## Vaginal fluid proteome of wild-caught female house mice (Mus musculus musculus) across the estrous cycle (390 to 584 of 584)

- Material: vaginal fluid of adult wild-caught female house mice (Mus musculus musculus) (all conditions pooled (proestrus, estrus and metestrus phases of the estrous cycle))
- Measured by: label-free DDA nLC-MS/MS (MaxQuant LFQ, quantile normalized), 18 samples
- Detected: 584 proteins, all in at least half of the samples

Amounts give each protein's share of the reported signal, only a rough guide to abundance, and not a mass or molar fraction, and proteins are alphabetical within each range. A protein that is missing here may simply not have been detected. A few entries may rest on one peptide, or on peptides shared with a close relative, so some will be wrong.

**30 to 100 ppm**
Symbol,Description
Actr2,Actin-related protein 2
Ada,Adenosine deaminase
Aldh2,"Aldehyde dehydrogenase, mitochondrial"
Aprt,Adenine phosphoribosyltransferase
Arcn1,Coatomer subunit delta
Arpc5,Actin-related protein 2/3 complex subunit 5
Atp5i,
Atp6v1a,V-type proton ATPase catalytic subunit A
Azgp1,Zinc-alpha-2-glycoprotein
Camp,Cathelicidin antimicrobial peptide
Cct5,T-complex protein 1 subunit epsilon
Cct6a,T-complex protein 1 subunit zeta
Cct8,T-complex protein 1 subunit theta
Cd55b,Complement decay-accelerating factor transmembrane isoform
Cd82,CD82 antigen
Ces1c,Carboxylesterase 1C
Chi3l1,Chitinase-3-like protein 1
Chil4,Chitinase-like protein 4
Chmp4b,Charged multivesicular body protein 4b
Ckm,Creatine kinase M-type
Ckmt1,"Creatine kinase U-type, mitochondrial"
Cltc,Clathrin heavy chain 1
Copb2,Coatomer subunit beta'
Coro1c,Coronin-1C
Cpm,Carboxypeptidase M
Cs,"Citrate synthase, mitochondrial"
Cstb,Cystatin-B
Ctsz,Cathepsin Z
Cybb,NADPH oxidase 2
Dnm2,Dynamin-2
Dpp7,Dipeptidyl peptidase 2
Eif6,Eukaryotic translation initiation factor 6
Endou,Uridylate-specific endoribonuclease
Epcam,Epithelial cell adhesion molecule
Eppk1,Epiplakin
Fga,Fibrinogen alpha chain
Fgb,Fibrinogen beta chain
Fis1,Mitochondrial fission 1 protein
Fth1,Ferritin heavy chain
Gba,
Gda,Guanine deaminase
Gdi1,Rab GDP dissociation inhibitor alpha
Gnai2,Guanine nucleotide-binding protein G(i) subunit alpha-2
Gnb2,Guanine nucleotide-binding protein G(I)/G(S)/G(T) subunit beta-2
Gng12,Guanine nucleotide-binding protein G(I)/G(S)/G(O) subunit gamma-12
Got1,"Aspartate aminotransferase, cytoplasmic"
Got2,"Aspartate aminotransferase, mitochondrial"
Grn,Progranulin
Hagh,"Hydroxyacylglutathione hydrolase, mitochondrial"
Hars,
Hdgf,Hepatoma-derived growth factor
Hexa,Beta-hexosaminidase subunit alpha
Hnrnpk,Heterogeneous nuclear ribonucleoprotein K
Hnrnpu,Heterogeneous nuclear ribonucleoprotein U
Hspg2,Basement membrane-specific heparan sulfate proteoglycan core protein
Ifi202,Interferon-activable protein 202
Igfbp7,Insulin-like growth factor-binding protein 7
Ighm,Immunoglobulin heavy constant mu
Ist1,IST1 homolog
Itih4,"Inter alpha-trypsin inhibitor, heavy chain 4"
Itpa,Inosine triphosphate pyrophosphatase
Klk1,Kallikrein-1
Lrp2,Low-density lipoprotein receptor-related protein 2
Lta4h,Leukotriene A-4 hydrolase
Lxn,Latexin
M6pr,Cation-dependent mannose-6-phosphate receptor
Manba,Beta-mannosidase
Mif,Macrophage migration inhibitory factor
Mme,Neprilysin
Msn,Moesin
Myh14,Myosin-14
Ncl,Nucleolin
Nptn,Neuroplastin
Nt5e,5'-nucleotidase
Padi1,Protein-arginine deiminase type-1
Padi4,Protein-arginine deiminase type-4
Pam,Peptidyl-glycine alpha-amidating monooxygenase
Pcbp1,Poly(rC)-binding protein 1
Pdcd6ip,Programmed cell death 6-interacting protein
Pdia4,Protein disulfide-isomerase A4
Pdia6,Protein disulfide-isomerase A6
Pitpna,Phosphatidylinositol transfer protein alpha isoform
Plcd1,"1-phosphatidylinositol 4,5-bisphosphate phosphodiesterase delta-1"
Ppp1cb,Serine/threonine-protein phosphatase PP1-beta catalytic subunit
Ppp3r1,Calcineurin subunit B type 1
Prom1,Prominin-1
Psmb7,Proteasome subunit beta type-7
Psme1,Proteasome activator complex subunit 1
Ptprc,Receptor-type tyrosine-protein phosphatase C
Ptprj,Receptor-type tyrosine-protein phosphatase eta
Pura,Transcriptional activator protein Pur-alpha
Pvrl2,
Rab14,Ras-related protein Rab-14
Rac1,Ras-related C3 botulinum toxin substrate 1
Rdx,Radixin
Rnase1,Ribonuclease pancreatic
Rnaset2,
Rpl11,Large ribosomal subunit protein uL5
Rpl18,Large ribosomal subunit protein eL18
Rpl30,Large ribosomal subunit protein eL30
Rpl7,Large ribosomal subunit protein uL30
Rpn1,Dolichyl-diphosphooligosaccharide--protein glycosyltransferase subunit 1
Rps8,Small ribosomal subunit protein eS8
Rps9,Small ribosomal subunit protein uS4
S100a10,Protein S100-A10
Serpinb12,Serpin B12
Serpinb2,"Plasminogen activator inhibitor 2, macrophage"
Slc39a4,Zinc transporter ZIP4
Slc6a14,Sodium- and chloride-dependent neutral and basic amino acid transporter B(0+)
Smpdl3b,Acid sphingomyelinase-like phosphodiesterase 3b
Snrpb,Small nuclear ribonucleoprotein-associated protein B
Snrpd2,Small nuclear ribonucleoprotein Sm D2
Snrpe,Small nuclear ribonucleoprotein E
Sprr2d,Small proline-rich protein 2D
Tacstd2,Tumor-associated calcium signal transducer 2
Tardbp,TAR DNA-binding protein 43
Tgm2,Protein-glutamine gamma-glutamyltransferase 2
Thop1,Thimet oligopeptidase
Tln1,Talin-1
Tmprss11b,Transmembrane protease serine 11B-like protein
Tpt1,Translationally-controlled tumor protein
Tsg101,Tumor susceptibility gene 101 protein
Tspan8,Tetraspanin-8
Twf1,Twinfilin-1
Uba1,Ubiquitin-like modifier-activating enzyme 1
Ube2n,Ubiquitin-conjugating enzyme E2 N
Ube2v2,Ubiquitin-conjugating enzyme E2 variant 2
Vapa,Vesicle-associated membrane protein-associated protein A
Vat1,Synaptic vesicle membrane protein VAT-1 homolog
Vnn1,Pantetheinase

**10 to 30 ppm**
Gene,Protein
Acadl,"Long-chain specific acyl-CoA dehydrogenase, mitochondrial"
Acly,ATP-citrate synthase
Acp5,Tartrate-resistant acid phosphatase type 5
Afm,Afamin
Ahcy,Adenosylhomocysteinase
Aif1l,Allograft inflammatory factor 1-like
Arpc1a,Actin-related protein 2/3 complex subunit 1A
Baiap2,BAR/IMD domain-containing adapter protein 2
Ccbl1,
Cpne1,Copine-1
Creg1,Protein CREG1
Cxadr,Coxsackievirus and adenovirus receptor homolog
Ddx39b,Spliceosome RNA helicase Ddx39b
Ddx3x,ATP-dependent RNA helicase DDX3X
Dusp14,Dual specificity protein phosphatase 14
Eif2s1,Eukaryotic translation initiation factor 2 subunit 1
Eif5,Eukaryotic translation initiation factor 5
Evpl,Envoplakin
Gltp,Glycolipid transfer protein
Gstp1,Glutathione S-transferase P 1
Hnrnph1,Heterogeneous nuclear ribonucleoprotein H
Hnrnpul2,Heterogeneous nuclear ribonucleoprotein U-like protein 2
Hpcal1,Hippocalcin-like protein 1
Il1rn,Interleukin-1 receptor antagonist protein
Lifr,Leukemia inhibitory factor receptor
Man2b1,Lysosomal alpha-mannosidase
Nit2,Omega-amidase NIT2
Nudt2,Bis(5'-nucleosyl)-tetraphosphatase [asymmetrical]
Ovos,
Pa2g4,Proliferation-associated protein 2G4
Pepd,Xaa-Pro dipeptidase
Pkhd1l1,Fibrocystin-L
Pkp3,Plakophilin-3
Plxnb2,Plexin-B2
Ppp2r4,
Ptbp1,Polypyrimidine tract-binding protein 1
Ptgr1,Prostaglandin reductase 1
Pygm,"Glycogen phosphorylase, muscle form"
Qdpr,Dihydropteridine reductase
Rnh1,Ribonuclease inhibitor
Rpl12,Large ribosomal subunit protein uL11
Rpl5,Large ribosomal subunit protein uL18
Rpl6,Large ribosomal subunit protein eL6
Rplp0,Large ribosomal subunit protein uL10
Rps16,Small ribosomal subunit protein uS9
Rps2,Small ribosomal subunit protein uS5
Rps26,Small ribosomal subunit protein eS26
Rps27,Small ribosomal subunit protein eS27
Rps4x,Small ribosomal subunit protein eS4
Rpsa,Small ribosomal subunit protein uS2
Sec13,Protein SEC13 homolog
Sftpd,Pulmonary surfactant-associated protein D
Sh3bgrl2,SH3 domain-binding glutamic acid-rich-like protein 2
Slc9a3r1,
Sptan1,"Spectrin alpha chain, non-erythrocytic 1"
St14,Suppressor of tumorigenicity 14 protein homolog
Syncrip,Heterogeneous nuclear ribonucleoprotein Q
Tcea1,Transcription elongation factor A protein 1
Tgfbi,Transforming growth factor-beta-induced protein ig-h3
Tpm4,Tropomyosin alpha-4 chain
Usp5,Ubiquitin carboxyl-terminal hydrolase 5

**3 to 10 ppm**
Symbol,Protein
Fasn,Fatty acid synthase
Me1,NADP-dependent malic enzyme
Nt5c3a,Cytosolic 5'-nucleotidase 3A
Tst,Thiosulfate sulfurtransferase